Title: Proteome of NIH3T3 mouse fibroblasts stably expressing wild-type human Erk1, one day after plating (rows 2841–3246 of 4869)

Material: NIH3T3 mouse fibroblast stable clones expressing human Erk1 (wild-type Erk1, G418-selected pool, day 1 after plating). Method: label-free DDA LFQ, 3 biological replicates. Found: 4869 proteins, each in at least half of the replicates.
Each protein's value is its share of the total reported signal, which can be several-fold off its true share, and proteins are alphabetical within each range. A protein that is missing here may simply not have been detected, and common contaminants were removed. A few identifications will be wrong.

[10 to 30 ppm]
- Broad substrate specificity ATP-binding cassette transporter ABCG2 (Abcg2) [Q7TMS5]
- Long-chain-fatty-acid--CoA ligase 5 (Acsl5) [Q8JZR0]
- Actin, aortic smooth muscle (Acta2/Actg2) [P62737]
- Disintegrin and metalloproteinase domain-containing protein 9 (Adam9) [Q61072]
- Adipose-secreted signaling protein (Adissp) [Q9D1K7]
- Activity-dependent neuroprotector homeobox protein (Adnp) [Q9Z103]
- ATPase family gene 2 protein homolog A (Afg2a) [Q3UMC0]
- Mitochondrial inner membrane m-AAA protease component AFG3L2 (Afg3l2) [Q8JZQ2]
- Activator of 90 kDa heat shock protein ATPase homolog 2 (Ahsa2) [Q8N9S3]
- Axin interactor, dorsalization-associated protein (Aida) [Q8C4Q6]
- Ankyrin repeat domain-containing protein 13A (Ankrd13a) [Q80UP5]
- AP-1 complex subunit sigma-1A (Ap1s1) [P61967]
- Methylthioribulose-1-phosphate dehydratase (Apip) [Q9WVQ5]
- MICOS complex subunit Mic26 (Apoo) [Q9DCZ4]
- Amyloid-beta precursor protein (App) [P12023]
- Rho GTPase-activating protein 35 (Arhgap35) [Q91YM2]
- Rho guanine nucleotide exchange factor 17 (Arhgef17) [Q80U35]
- AT-rich interactive domain-containing protein 2 (Arid2) [E9Q7E2]
- Armadillo repeat-containing protein 1 (Armc1) [Q9D7A8]
- Armadillo repeat-containing protein 8 (Armc8) [Q9DBR3]
- Arginyl-tRNA--protein transferase 1 (Ate1) [Q9Z2A5]
- ATPase inhibitor, mitochondrial (Atp5if1) [O35143]
- Renin receptor (Atp6ap2) [Q9CYN9]
- V-type proton ATPase subunit F (Atp6v1f) [Q9D1K2]
- BRISC and BRCA1-A complex member 1 (Babam1) [Q3UI43]
- Bcl-2 homologous antagonist/killer (Bak1) [O08734]
- 2-oxoisovalerate dehydrogenase subunit beta, mitochondrial (Bckdhb) [Q6P3A8]
- Branched-chain alpha-ketoacid dehydrogenase kinase (Bckdk) [O55028]
- Bcl-2-like protein 13 (Bcl2l13) [P59017]
- Vesicle transport protein SEC20 (Bnip1) [Q6QD59]
- Protein BRICK1 (Brk1) [Q91VR8]
- Complement C1q tumor necrosis factor-related protein 3 (C1qtnf3) [Q9ES30]
- Coiled-coil domain-containing protein 102A (Ccdc102a) [Q3TMW1]
- Coiled-coil domain-containing protein 25 (Ccdc25) [Q78PG9]
- Coiled-coil domain-containing protein 50 (Ccdc50) [Q810U5]
- CCN family member 2 (Ccn2) [P29268]
- Cyclin-A2 (Ccna2) [P51943]
- G1/S-specific cyclin-D1 (Ccnd1) [P25322]
- Copper chaperone for superoxide dismutase (Ccs) [Q9WU84]
- Cytidine deaminase (Cda) [P56389]
- Cyclin-dependent kinase 5 (Cdk5) [P49615]
- Cyclin-dependent kinase inhibitor 1B (Cdkn1b) [P46414]
- Centrosomal protein of 290 kDa (Cep290) [Q6A078]
- Coiled-coil-helix-coiled-coil-helix domain-containing protein 2 (Chchd2) [Q9D1L0]
- Mitochondrial intermembrane space import and assembly protein 40 (Chchd4) [Q8VEA4]
- Cytosolic iron-sulfur assembly component 2B (Ciao2b) [Q9D187]
- Citron Rho-interacting kinase (Cit) [P49025]
- Chloride channel CLIC-like protein 1 (Clcc1) [Q99LI2]
- Protein CMSS1 (Cmss1) [Q9CZT6]
- CCR4-NOT transcription complex subunit 10 (Cnot10) [Q8BH15]
- CCR4-NOT transcription complex subunit 3 (Cnot3) [Q8K0V4]
- CCR4-NOT transcription complex subunit 9 (Cnot9) [Q9JKY0]
- Bifunctional coenzyme A synthase (Coasy) [Q9DBL7]
- Conserved oligomeric Golgi complex subunit 4 (Cog4) [Q8R1U1]
- Collagen alpha-1(VIII) chain (Col8a1) [Q00780]
- COMM domain-containing protein 3 (Commd3) [Q63829]
- COP9 signalosome complex subunit 7b (Cops7b) [Q8BV13]
- Coactosin-like protein (Cotl1) [Q9CQI6]
- Cytochrome c oxidase subunit 7A2-like, mitochondrial (Cox7a2l) [Q61387]
- RNA polymerase II subunit A C-terminal domain phosphatase (Ctdp1) [Q7TSG2]
- CTTNBP2 N-terminal-like protein (Cttnbp2nl) [Q99LJ0]
- Protein CutA (Cuta) [Q9CQ89]
- Pre-mRNA-splicing factor CWC22 homolog (Cwc22) [Q8C5N3]
- Spliceosome-associated protein CWC27 homolog (Cwc27) [Q3TKY6]
- DDB1- and CUL4-associated factor 13 (Dcaf13) [Q6PAC3]
- DCN1-like protein 1 (Dcun1d1) [Q9QZ73]
- DCN1-like protein 5 (Dcun1d5) [Q9CXV9]
- Triacylglycerol hydrolase DDHD2 (Ddhd2) [Q80Y98]
- Probable ATP-dependent RNA helicase DDX10 (Ddx10) [Q80Y44]
- Probable ATP-dependent RNA helicase DDX20 (Ddx20) [Q9JJY4]
- Probable ATP-dependent RNA helicase DDX49 (Ddx49) [Q4FZF3]
- ATP-dependent RNA helicase DDX50 (Ddx50) [Q99MJ9]
- Probable ATP-dependent RNA helicase DDX52 (Ddx52) [Q8K301]
- Derlin-2 (Derl2) [Q8BNI4]
- Diablo IAP-binding mitochondrial protein (Diablo) [Q9JIQ3]
- Dimethyladenosine transferase (Dimt1) [Q9D0D4]
- Protein delta homolog 1 (Dlk1) [Q09163]
- Dynein axonemal assembly factor 10 (Dnaaf10) [Q8BGF3]
- Mitochondrial import inner membrane translocase subunit TIM14 (Dnajc19) [Q9CQV7]
- Zinc finger protein ubi-d4 (Dpf2) [Q61103]
- Protein Dr1 (Dr1) [Q91WV0]
- Dr1-associated corepressor (Drap1) [Q9D6N5]
- 3-beta-hydroxysteroid-Delta(8),Delta(7)-isomerase (Ebp) [P70245]
- Delta(3,5)-Delta(2,4)-dienoyl-CoA isomerase, mitochondrial (Ech1) [O35459]
- Polycomb protein EED (Eed) [Q921E6]
- Eukaryotic translation initiation factor 4E type 2 (Eif4e2) [Q8BMB3]
- Eukaryotic translation initiation factor 4E-binding protein 1 (Eif4ebp1) [Q60876]
- Very long chain fatty acid elongase 1 (Elovl1) [Q9JLJ5]
- Embigin (Emb) [P21995]
- EMILIN-2 (Emilin2) [Q8K482]
- Transcription and mRNA export factor ENY2 (Eny2) [Q9JIX0]
- Ephrin type-B receptor 3 (Ephb3) [P54754]
- EPM2A-interacting protein 1 (Epm2aip1) [Q8VEH5]
- Epsin-2 (Epn2) [Q8CHU3]
- Erbin (Erbin) [Q80TH2]
- 3'-5' exoribonuclease 1 (Eri1) [Q7TMF2]
- ERI1 exoribonuclease 3 (Eri3) [Q8C460]
- Exocyst complex component 6B (Exoc6b) [A6H5Z3]
- Exocyst complex component 8 (Exoc8) [Q6PGF7]
- Exosome complex component MTR3 (Exosc6) [Q8BTW3]
- Exosome complex component RRP45 (Exosc9) [Q9JHI7]
- FAS-associated death domain protein (Fadd) [Q61160]
- Protein FAM91A1 (Fam91a1) [Q3UVG3]
- FHF complex subunit HOOK interacting protein 2A (Fhip2a) [Q8CDM8]
- Acidic fibroblast growth factor intracellular-binding protein (Fibp) [Q9JI19]
- Peptidyl-prolyl cis-trans isomerase FKBP7 (Fkbp7) [O54998]
- Formin-binding protein 1 (Fnbp1) [Q80TY0]
- Protein farnesyltransferase subunit beta (Fntb) [Q8K2I1]
- Follistatin-related protein 1 (Fstl1) [Q62356]
- FUN14 domain-containing protein 2 (Fundc2) [Q9D6K8]
- FYVE and coiled-coil domain-containing protein 1 (Fyco1) [Q8VDC1]
- GA-binding protein alpha chain (Gabpa) [Q00422]
- Polypeptide N-acetylgalactosaminyltransferase 1 (Galnt1) [O08912]
- N-acetylgalactosaminyltransferase 7 (Galnt7) [Q80VA0]
- Glycine cleavage system H protein, mitochondrial (Gcsh) [Q91WK5]
- Vitamin K-dependent gamma-carboxylase (Ggcx) [Q9QYC7]
- GRB10-interacting GYF protein 1 (Gigyf1) [Q99MR1]
- DNA replication complex GINS protein PSF3 (Gins3) [Q9CY94]
- DNA replication complex GINS protein SLD5 (Gins4) [Q99LZ3]
- PDZ domain-containing protein GIPC1 (Gipc1) [Q9Z0G0]
- D-glucuronyl C5-epimerase (Glce) [Q9EPS3]
- Glycosylated lysosomal membrane protein (Glmp) [Q9JHJ3]
- Guanine nucleotide-binding protein-like 3-like protein (Gnl3l) [Q6PGG6]
- Golgi phosphoprotein 3 (Golph3) [Q9CRA5]
- Golgi-associated PDZ and coiled-coil motif-containing protein (Gopc) [Q8BH60]
- Golgi SNAP receptor complex member 1 (Gosr1) [O88630]
- GPI-anchor transamidase component GPAA1 (Gpaa1) [Q9WTK3]
- Glycerol-3-phosphate dehydrogenase 1-like protein (Gpd1l) [Q3ULJ0]
- GRAM domain-containing protein 4 (Gramd4) [Q8CB44]
- G-rich sequence factor 1 (Grsf1) [Q8C5Q4]
- Glutathione S-transferase theta-3 (Gstt3) [Q99L20]
- Maleylacetoacetate isomerase (Gstz1) [Q9WVL0]
- General transcription factor IIE subunit 1 (Gtf2e1) [Q9D0D5]
- Beta-glucuronidase (Gusb) [P12265]
- Very-long-chain (3R)-3-hydroxyacyl-CoA dehydratase 3 (Hacd3) [Q8K2C9]
- Haloacid dehalogenase-like hydrolase domain-containing protein 3 (Hdhd3) [Q9CYW4]
- HEAT repeat-containing protein 6 (Heatr6) [Q6P1G0]
- E3 ubiquitin-protein ligase HERC2 (Herc2) [Q4U2R1]
- HIRA-interacting protein 3 (Hirip3) [Q8BLH7]
- Homer protein homolog 3 (Homer3) [Q99JP6]
- Histone PARylation factor 1 (Hpf1) [Q8CFE2]
- 3-keto-steroid reductase/17-beta-hydroxysteroid dehydrogenase 7 (Hsd17b7) [O88736]
- Hyccin (Hycc1) [Q6P9N1]
- Interferon-activable protein 204 (Ifi204) [P0DOV2]
- Inhibitor of nuclear factor kappa-B kinase subunit beta (Ikbkb) [O88351]
- NF-kappa-B essential modulator (Ikbkg) [O88522]
- Integrin-linked kinase-associated serine/threonine phosphatase 2C (Ilkap) [Q8R0F6]
- U3 small nucleolar ribonucleoprotein protein IMP3 (Imp3) [Q921Y2]
- Phosphatidylinositol 3,4,5-trisphosphate 5-phosphatase 2 (Inppl1) [Q6P549]
- Probable E3 ubiquitin-protein ligase IRF2BPL (Irf2bpl) [Q8K3X4]
- Immunity-related GTPase family M protein 1 (Irgm1) [Q60766]
- Pre-mRNA-splicing factor ISY1 homolog (Isy1) [Q69ZQ2]
- Integrin alpha-3 (Itga3) [Q62470]
- Intersectin-1 (Itsn1) [Q9Z0R4]
- Intersectin-2 (Itsn2) [Q9Z0R6]
- Protein IWS1 homolog (Iws1) [Q8C1D8]
- Bifunctional arginine demethylase and lysyl-hydroxylase JMJD6 (Jmjd6) [Q9ERI5]
- E3 ubiquitin-protein ligase KCMF1 (Kcmf1) [Q80UY2]
- Voltage-gated potassium channel subunit beta-2 (Kcnab2) [P62482]
- Keratinocyte-associated transmembrane protein 2 (Kct2) [Q8K201]
- Lysine-specific histone demethylase 1A (Kdm1a) [Q6ZQ88]
- Lysine-specific demethylase 2A (Kdm2a) [P59997]
- 3-ketodihydrosphingosine reductase (Kdsr) [Q6GV12]
- Kelch-like ECH-associated protein 1 (Keap1) [Q9Z2X8]
- Kinesin-like protein KIF22 (Kif22) [Q3V300]
- KIF-binding protein (Kifbp) [Q6ZPU9]
- Kinesin-like protein KIFC1 (Kifc1) [Q9QWT9]
- Protein KTI12 homolog (Kti12) [Q9D1R2]
- Lysosomal-associated transmembrane protein 4A (Laptm4a) [Q60961]
- Low-density lipoprotein receptor (Ldlr) [P35951]
- Inner nuclear membrane protein Man1 (Lemd3) [Q9WU40]
- Protein LLP homolog (Llph) [Q9D945]
- DISP complex protein LRCH3 (Lrch3) [Q8BVU0]
- Volume-regulated anion channel subunit LRRC8C (Lrrc8c) [Q8R502]
- U6 snRNA-associated Sm-like protein LSm5 (Lsm5) [P62322]
- E3 ubiquitin-protein ligase listerin (Ltn1) [Q6A009]
- Protein LTV1 homolog (Ltv1) [Q6NSQ7]
- Putative RNA-binding protein Luc7-like 1 (Luc7l) [Q9CYI4]
- Acyl-protein thioesterase 2 (Lypla2) [Q9WTL7]
- Mitotic spindle assembly checkpoint protein MAD1 (Mad1l1) [Q9WTX8]
- Protein MAK16 homolog (Mak16) [Q8BGS0]
- Mitogen-activated protein kinase 9 (Mapk9) [Q9WTU6]
- Microtubule-associated protein RP/EB family member 3 (Mapre3) [Q6PER3]
- E3 ubiquitin-protein ligase MARCHF5 (Marchf5) [Q3KNM2]
- MARCKS-related protein (Marcksl1) [P28667]
- Mitochondrial antiviral-signaling protein (Mavs) [Q8VCF0]
- Mapk-regulated corepressor-interacting protein 1 (Mcrip1) [Q3UGS4]
- Malignant T-cell-amplified sequence 2 (Mcts2/Mcts1) [Q9CQ21]
- Calcium uniporter regulatory subunit MCUb, mitochondrial (Mcub) [Q810S1]
- tRNA (guanine-N(7)-)-methyltransferase (Mettl1) [Q9Z120]
- tRNA N(3)-cytidine methyltransferase METTL2 (Mettl2) [Q8BMK1]
- Mitochondrial fission factor (Mff) [Q6PCP5]
- Major facilitator superfamily domain-containing protein 10 (Mfsd10) [Q9D2V8]
- [F-actin]-monooxygenase MICAL2 (Mical2) [Q8BML1]
- MICOS complex subunit Mic10 (Micos10) [Q7TNS2]
- Migration and invasion enhancer 1 (Mien1) [Q9CQ86]
- Ubiquitin carboxyl-terminal hydrolase MINDY-1 (Mindy1) [Q76LS9]
- Motile sperm domain-containing protein 2 (Mospd2) [Q9CWP6]
- Mitochondrial pyruvate carrier 2 (Mpc2) [Q9D023]
- Large ribosomal subunit protein uL14m (Mrpl14) [Q9D1I6]
- Large ribosomal subunit protein bL17m (Mrpl17) [Q9D8P4]
- Large ribosomal subunit protein bL21m (Mrpl21) [Q9D1N9]
- Large ribosomal subunit protein uL23m (Mrpl23) [O35972]
- Large ribosomal subunit protein uL24m (Mrpl24) [Q9CQ06]
- Large ribosomal subunit protein bL28m (Mrpl28) [Q9D1B9]
- Large ribosomal subunit protein uL3m (Mrpl3) [Q99N95]
- Large ribosomal subunit protein mL41 (Mrpl41) [Q9CQN7]
- Large ribosomal subunit protein mL46 (Mrpl46) [Q9EQI8]
- Large ribosomal subunit protein mL49 (Mrpl49) [Q9CQ40]
- Large ribosomal subunit protein mL50 (Mrpl50) [Q8VDT9]
- Large ribosomal subunit protein bL9m (Mrpl9) [Q99N94]
- Small ribosomal subunit protein uS10m (Mrps10) [Q80ZK0]
- Small ribosomal subunit protein bS1m (Mrps28) [Q9CY16]
- Small ribosomal subunit protein uS5m (Mrps5) [Q99N87]
- Small ribosomal subunit protein uS7m (Mrps7) [Q80X85]
- Myocardin-related transcription factor B (Mrtfb) [P59759]
- Methionine-R-sulfoxide reductase B3, mitochondrial (Msrb3) [Q8BU85]
- Multivesicular body subunit 12A (Mvb12a) [Q78HU3]
- Diphosphomevalonate decarboxylase (Mvd) [Q99JF5]
- Mevalonate kinase (Mvk) [Q9R008]
- N-alpha-acetyltransferase 10 (Naa10) [Q9QY36]
- N-alpha-acetyltransferase 20 (Naa20) [P61600]
- NGFI-A-binding protein 2 (Nab2) [Q61127]
- Arylamine N-acetyltransferase 2 (Nat2) [P50295]
- Nuclear cap-binding protein subunit 3 (Ncbp3) [Q8BZR9]
- Neuronal calcium sensor 1 (Ncs1) [Q8BNY6]
- Nuclear distribution protein nudE homolog 1 (Nde1) [Q9CZA6]
- NADH dehydrogenase [ubiquinone] 1 alpha subcomplex subunit 13 (Ndufa13) [Q9ERS2]
- NADH dehydrogenase [ubiquinone] 1 alpha subcomplex subunit 2 (Ndufa2) [Q9CQ75]
- NADH dehydrogenase [ubiquinone] 1 alpha subcomplex subunit 6 (Ndufa6) [Q9CQZ5]
- NADH dehydrogenase [ubiquinone] 1 beta subcomplex subunit 10 (Ndufb10) [Q9DCS9]
- NADH dehydrogenase [ubiquinone] 1 beta subcomplex subunit 3 (Ndufb3) [Q9CQZ6]
- NADH dehydrogenase [ubiquinone] 1 beta subcomplex subunit 5, mitochondrial (Ndufb5) [Q9CQH3]
- NADH dehydrogenase [ubiquinone] 1 subunit C2 (Ndufc2) [Q9CQ54]
- Negative elongation factor A (Nelfa) [Q8BG30]
- Neogenin (Neo1) [P97798]
- Nuclear factor 1 B-type (Nfib) [P97863]
- Nuclear factor 1 C-type (Nfic) [P70255]
- Nuclear factor NF-kappa-B p105 subunit (Nfkb1) [P25799]
- Neuroguidin (Ngdn) [Q9DB96]
- Nidogen-1 (Nid1) [P10493]
- Protein NipSnap homolog 3B (Nipsnap3b) [Q9CQE1]
- Glycylpeptide N-tetradecanoyltransferase 2 (Nmt2) [O70311]
- Nucleolar protein 10 (Nol10) [Q5RJG1]
- Polynucleotide 5'-hydroxyl-kinase NOL9 (Nol9) [Q3TZX8]
- Nucleolar MIF4G domain-containing protein 1 (Nom1) [Q3UFM5]
- Ribosome biogenesis protein NOP53 (Nop53) [Q8BK35]
- Nitric oxide synthase-interacting protein (Nosip) [Q9D6T0]
- RNA-binding protein Nova-2 (Nova2/Nova1) [A0A1W2P872]
- NPC intracellular cholesterol transporter 1 (Npc1) [O35604]
- Ribosyldihydronicotinamide dehydrogenase [quinone] (Nqo2) [Q9JI75]
- Nuclear receptor-binding protein (Nrbp1) [Q99J45]
- Cytosolic 5'-nucleotidase 3A (Nt5c3a) [Q9D020]
- Numb-like protein (Numbl) [O08919]
- Nucleoporin NUP35 (Nup35) [Q8R4R6]
- Nucleoporin Nup43 (Nup43) [P59235]
- Nucleoporin p58/p45 (Nup58) [Q8R332]
- Nucleolar and spindle-associated protein 1 (Nusap1) [Q9ERH4]
- Nuclear valosin-containing protein-like (Nvl) [Q9DBY8]
- Oxysterol-binding protein-related protein 8 (Osbpl8) [B9EJ86]
- Oligosaccharyltransferase complex subunit OSTC (Ostc) [Q78XF5]
- Ubiquitin thioesterase otulin (Otulin) [Q3UCV8]
- Mitochondrial import inner membrane translocase subunit TIM16 (Pam16) [Q9CQV1]
- Ethanolamine-phosphate cytidylyltransferase (Pcyt2) [Q922E4]
- 2',5'-phosphodiesterase 12 (Pde12) [Q3TIU4]
- PDZ and LIM domain protein 2 (Pdlim2) [Q8R1G6]
- Protein pelota homolog (Pelo) [Q80X73]
- Peroxisomal biogenesis factor 19 (Pex19) [Q8VCI5]
- Pyroglutamyl-peptidase 1 (Pgpep1) [Q9ESW8]
- Pleckstrin homology-like domain family A member 3 (Phlda3) [Q9WV95]
- Piezo-type mechanosensitive ion channel component 1 (Piezo1) [E2JF22]
- PIH1 domain-containing protein 1 (Pih1d1) [Q9CQJ2]
- Phosphatidylinositol 3-kinase catalytic subunit type 3 (Pik3c3) [Q6PF93]
- Phosphoinositide 3-kinase regulatory subunit 4 (Pik3r4) [Q8VD65]
- Type 2 phosphatidylinositol 4,5-bisphosphate 4-phosphatase (Pip4p2) [Q9CZX7]
- Serine/threonine-protein kinase N1 (Pkn1) [P70268]
- Phospholipase A and acyltransferase 3 (Plaat3) [Q8R3U1]
- Phospholipid phosphatase 1 (Plpp1) [Q61469]
- Phospholipid scramblase 3 (Plscr3) [Q9JIZ9]
- Protein PML (Pml) [Q60953]
- RNA-binding protein PNO1 (Pno1) [Q9CPS7]
- DNA polymerase delta subunit 2 (Pold2) [O35654]
- DNA-directed RNA polymerase II subunit RPB7 (Polr2g) [P62488]
- Peptidyl-prolyl cis-trans isomerase G (Ppig) [A2AR02]
- RING-type E3 ubiquitin-protein ligase PPIL2 (Ppil2) [Q9D787]
- Peptidyl-prolyl cis-trans isomerase-like 3 (Ppil3) [Q9D6L8]
- Neurabin-2 (Ppp1r9b) [Q6R891]
- Serine/threonine-protein phosphatase 2A 56 kDa regulatory subunit epsilon isoform (Ppp2r5e) [Q61151]
- Palmitoyl-protein thioesterase 1 (Ppt1) [O88531]
- Peptidylprolyl isomerase domain and WD repeat-containing protein 1 (Ppwd1) [Q8CEC6]
- PRA1 family protein 2 (Praf2) [Q9JIG8]
- Guanine nucleotide-exchange factor SEC12 (Preb) [Q9WUQ2]
- 5'-AMP-activated protein kinase subunit beta-1 (Prkab1) [Q9R078]
- cAMP-dependent protein kinase catalytic subunit beta (Prkacb) [P68181]
- Protein kinase C iota type (Prkci) [Q62074]
- Pre-mRNA-splicing factor 38A (Prpf38a) [Q4FK66]
- Pre-mRNA-splicing factor 38B (Prpf38b) [Q80SY5]
- Proteasome inhibitor PI31 subunit (Psmf1) [Q8BHL8]
- Proteasome assembly chaperone 2 (Psmg2) [Q9EST4]
- Prostaglandin reductase-3 (Ptgr3) [Q8BGC4]
- Tyrosine-protein phosphatase non-receptor type 12 (Ptpn12) [P35831]
- Probable peptidyl-tRNA hydrolase (Ptrh1) [Q8BW00]
- Pituitary tumor-transforming gene 1 protein-interacting protein (Pttg1ip) [Q8R143]
- Paxillin (Pxn) [Q8VI36]
- Splicing factor C9orf78 homolog (Q3TQI7)
- Transcriptional regulator QRICH1 (Qrich1) [Q3UA37]
- Rab11 family-interacting protein 1 (Rab11fip1) [Q9D620]
- Ras-related protein Ral-A (Rala) [P63321]
- Retinoblastoma-binding protein 5 (Rbbp5) [Q8BX09]
- RNA-binding protein 26 (Rbm26) [Q6NZN0]
- RNA-binding protein 42 (Rbm42) [Q91V81]
- RAB11-binding protein RELCH (Relch) [Q148V7]
- Riboflavin kinase (Rfk) [Q8CFV9]
- Mitochondrial Rho GTPase 1 (Rhot1) [Q8BG51]
- Homeobox protein Rhox5 (Rhox5) [P52651]
- Serine/threonine-protein kinase RIO2 (Riok2) [Q9CQS5]
- E3 ubiquitin-protein ligase RING2 (Rnf2) [Q9CQJ4]
- Regulatory-associated protein of mTOR (Rptor) [Q8K4Q0]
- RRP15-like protein (Rrp15) [Q9CYX7]
- RNA polymerase-associated protein RTF1 homolog (Rtf1) [A2AQ19]
- Sarcosine dehydrogenase, mitochondrial (Sardh) [Q99LB7]
- Secretory carrier-associated membrane protein 2 (Scamp2) [Q9ERN0]
- SCY1-like protein 2 (Scyl2) [Q8CFE4]
- Succinate dehydrogenase cytochrome b560 subunit, mitochondrial (Sdhc) [Q9CZB0]
- SEC14-like protein 1 (Sec14l1) [A8Y5H7]
- Histone-lysine N-methyltransferase SETD7 (Setd7) [Q8VHL1]
- Leucine-rich repeat protein SHOC-2 (Shoc2) [O88520]
- Serine/threonine-protein kinase SIK3 (Sik3) [Q6P4S6]
- Nucleotide exchange factor SIL1 (Sil1) [Q9EPK6]
- Mitochondrial glutamate carrier 1 (Slc25a22) [Q9D6M3]
- Long-chain fatty acid transport protein 4 (Slc27a4) [Q91VE0]
- Zinc transporter 7 (Slc30a7) [Q9JKN1]
- Acetyl-coenzyme A transporter 1 (Slc33a1) [Q99J27]
- Solute carrier family 38 member 10 (Slc38a10) [Q5I012]
- Choline transporter-like protein 1 (Slc44a1) [Q6X893]
- Choline transporter-like protein 2 (Slc44a2) [Q8BY89]
- Sodium- and chloride-dependent taurine transporter (Slc6a6) [O35316]
- Cationic amino acid transporter 2 (Slc7a2) [P18581]
- Ribosome biogenesis protein SLX9 homolog (Slx9) [P58468]
- Sphingomyelin phosphodiesterase 4 (Smpd4) [Q6ZPR5]
- Smoothelin (Smtn) [Q921U8]
- E3 ubiquitin-protein ligase SMURF1 (Smurf1/Smurf2) [Q9CUN6]
- Vacuolar-sorting protein SNF8 (Snf8) [Q9CZ28]
- Sterol O-acyltransferase 1 (Soat1) [Q61263]
- Sorbin and SH3 domain-containing protein 1 (Sorbs1) [Q62417]
- Transcription factor SOX-9 (Sox9) [Q04887]
- Cytospin-A (Specc1l) [Q2KN98]
- Maspardin (Spg21) [Q9CQC8]
- Mitochondrial inner membrane m-AAA protease component paraplegin (Spg7) [Q3ULF4]
- Steroid receptor RNA activator 1 (Sra1) [Q80VJ2]
- STAM-binding protein (Stambp) [Q9CQ26]
- Serine/threonine-protein kinase 38 (Stk38) [Q91VJ4]
- Stonin-1 (Ston1) [Q8CDJ8]
- Syntaxin-4 (Stx4) [P70452]
- ATP-dependent RNA helicase SUPV3L1, mitochondrial (Supv3l1) [Q80YD1]
- Surfeit locus protein 6 (Surf6) [P70279]
- Nesprin-1 (Syne1) [Q6ZWR6]
- Nesprin-2 (Syne2) [Q6ZWQ0]
- Synergin gamma (Synrg) [Q5SV85]
- Tubulin-specific chaperone C (Tbcc) [Q8VCN9]
- Serine/threonine-protein kinase TBK1 (Tbk1) [Q9WUN2]
- THO complex subunit 1 (Thoc1) [Q8R3N6]
- Mitochondrial import inner membrane translocase subunit Tim17-A (Timm17a) [Q9Z0V8]
- Metalloproteinase inhibitor 1 (Timp1) [P12032]
- Translation machinery-associated protein 16 (Tma16) [Q9CR02]
- Transmembrane emp24 domain-containing protein 1 (Tmed1) [Q3V009]
- Transmembrane protein 126A (Tmem126a) [Q9D8Y1]
- Transmembrane protein 256 (Tmem256) [Q5F285]
- Thymosin beta-4 (Tmsb4x) [P20065]
- Thioredoxin-related transmembrane protein 4 (Tmx4) [Q8C0L0]
- Mitochondrial import receptor subunit TOM6 homolog (Tomm6) [Q9CQN3]
- Torsin-1B (Tor1b) [Q9ER41]
- Trafficking protein particle complex subunit 4 (Trappc4) [Q9ES56]
- Triple functional domain protein (Trio) [Q0KL02]
- Pachytene checkpoint protein 2 homolog (Trip13) [Q3UA06]
- Tetraspanin-14 (Tspan14) [Q8QZY6]
- Tetraspanin-4 (Tspan4) [Q9DCK3]
- Pre-rRNA-processing protein TSR2 homolog (Tsr2) [Q8C8T8]
- Tubulin beta-1 chain (Tubb1) [A2AQ07]
- Uveal autoantigen with coiled-coil domains and ankyrin repeats (Uaca) [Q8CGB3]
- Ubiquitin-conjugating enzyme E2 G2 (Ube2g2) [P60605]
- Ubiquitin-conjugating enzyme E2 S (Ube2s) [Q921J4]
- Ubiquitin-like protein 5 (Ubl5) [Q9EPV8]
- Ubiquitin-like protein 7 (Ubl7) [Q91W67]
- E3 ubiquitin-protein ligase UBR1 (Ubr1) [O70481]
- Putative E3 ubiquitin-protein ligase UBR7 (Ubr7) [Q8BU04]
- UDP-glucuronosyltransferase 1A6 (Ugt1a6) [Q64435]
- Uracil phosphoribosyltransferase homolog (Uprt) [B1AVZ0]
- U3 small nucleolar RNA-associated protein 4 homolog (Utp4) [Q8R2N2]
- Villin-1 (Vil1) [Q62468]
- Vacuolar protein sorting-associated protein 16 homolog (Vps16) [Q920Q4]
- Vacuolar protein sorting-associated protein 45 (Vps45) [P97390]
- Vacuolar protein sorting-associated protein 53 homolog (Vps53) [Q8CCB4]
- WD repeat-containing protein 26 (Wdr26) [Q8C6G8]
- Methylosome protein WDR77 (Wdr77) [Q99J09]
- WD repeat-containing protein 82 (Wdr82) [Q8BFQ4]
- WD repeat domain phosphoinositide-interacting protein 1 (Wipi1) [Q8R3E3]
- Protein WWC2 (Wwc2) [Q6NXJ0]
- Protein YIF1A (Yif1a) [Q91XB7]
- Protein YIF1B (Yif1b) [Q9CX30]
- Protein YIPF3 (Yipf3) [Q3UDR8]
- Zinc finger C2HC domain-containing protein 1A (Zc2hc1a) [Q8BJH1]
- Zinc finger CCCH domain-containing protein 14 (Zc3h14) [Q8BJ05]
- Zinc finger protein-like 1 (Zfpl1) [Q9DB43]
- Zinc finger protein 593 (Znf593) [Q9DB42]
- Protein zwilch homolog (Zwilch) [Q8R060]